# OPT3 (Oligopeptide transporter 3), Arabidopsis thaliana [O23482]

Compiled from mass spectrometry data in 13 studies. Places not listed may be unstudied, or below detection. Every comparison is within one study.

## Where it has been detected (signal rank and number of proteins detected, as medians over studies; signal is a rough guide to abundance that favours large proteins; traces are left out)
leaf — #1700 of 2800 (2 studies, 1500 to 1900)
whole plant — #3200 of 7500 (2 studies, 3100 to 3200)
shoot — #3100 of 5200 (2 studies, 3000 to 3200)
seedling — #3200 of 4900 (3 studies, 1600 to 3500)

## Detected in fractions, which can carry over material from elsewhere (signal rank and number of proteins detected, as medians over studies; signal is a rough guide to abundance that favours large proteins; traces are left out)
cultured cells, clathrin-coated vesicles — #110 of 3400 (1 study)
root, plasma membrane — #710 of 4800 (1 study)

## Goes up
150 mM NaCl for 2 days vs untreated, in Col-0, in seedlings of Arabidopsis thaliana Col-0: quantified only in Col-0 salt (n=3)

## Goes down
nitrogen starvation vs control with nitrogen, in atg5 knockout, in Arabidopsis thaliana plants: 4.2× (n=4)
nitrogen starvation vs control with nitrogen, in atg7 knockout, in Arabidopsis thaliana plants: 1.9× (n=4)

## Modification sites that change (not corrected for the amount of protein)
K5 ubiquitination (K-ε-GG) (O23482): dexamethasone (10 µM, 6 h, VND7 induction) vs mock, in VND7-VP16-GR line, in 10-day-old Arabidopsis thaliana seedlings: 1.5× higher (n=4)
K9 ubiquitination (K-ε-GG) (O23482): dexamethasone (10 µM, 6 h, VND7 induction) vs mock, in VND7-VP16-GR line, in 10-day-old Arabidopsis thaliana seedlings: 2.2× higher (n=4)